## Neurl2 (Neuralized-like protein 2), Mus musculus

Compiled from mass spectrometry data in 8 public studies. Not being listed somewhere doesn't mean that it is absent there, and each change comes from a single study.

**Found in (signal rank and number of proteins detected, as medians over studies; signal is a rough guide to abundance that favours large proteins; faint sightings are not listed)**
  soleus muscle  rank 2900 of 5000 (3 studies, 2600 to 3600)
  quadriceps muscle  rank 2700 of 4000 (1 study)
  skeletal muscle  rank 3500 of 6600 (2 studies, 3000 to 3900)
  BV-2 cells  rank 4700 of 8100 (1 study)

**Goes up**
  gastrocnemius muscle of adult male mice | muscle-specific Taz knockout vs wild type, both on high-fat diet with fish oil | 1.6× (n=4)